# Rpl35a (Uncharacterized protein) in Cavia porcellus

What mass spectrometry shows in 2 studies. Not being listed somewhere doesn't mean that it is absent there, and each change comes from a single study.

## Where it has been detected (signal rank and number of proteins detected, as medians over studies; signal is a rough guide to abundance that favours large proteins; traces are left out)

  retina | #1500 of 6600 (1 study)
  sclera | #1800 of 6100 (1 study)
  choroid | #2500 of 6700 (1 study)

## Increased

  left ventricle free wall of guinea pig hearts | aortic constriction plus isoproterenol heart failure vs sham control | 1.3-fold (n=4)